**Caenorhabditis elegans col-101, COLlagen**

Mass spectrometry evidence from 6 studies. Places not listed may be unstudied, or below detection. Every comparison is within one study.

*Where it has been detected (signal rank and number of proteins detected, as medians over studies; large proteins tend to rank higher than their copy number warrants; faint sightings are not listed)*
whole organism	no. 1700 of 4800 (2 studies, 1100 to 2200)
whole body	no. 1900 of 5100 (2 studies, 1500 to 2400)
whole animal	no. 3500 of 6000 (1 study)
young adult	no. 3400 of 5400 (1 study)